Gly-Ile

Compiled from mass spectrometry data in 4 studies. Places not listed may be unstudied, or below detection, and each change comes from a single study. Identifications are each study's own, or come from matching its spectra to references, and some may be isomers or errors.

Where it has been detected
- jejunum lumen (Homo sapiens) [1 study]
- blood serum (Homo sapiens) [1 study]
- cecal contents (Mus musculus) [1 study]
- cecal contents (Mus musculus with Eggerthella lenta) [1 study]
- large intestine contents (Mus musculus) [1 study]
- large intestine contents (Mus musculus with Eggerthella lenta) [1 study]
- small intestine contents (Mus musculus) [1 study]
- small intestine contents (Mus musculus with Eggerthella lenta) [1 study]
- small intestine lumen (microbial community with Homo sapiens) [1 study]
- stool (microbial community with Homo sapiens) [1 study]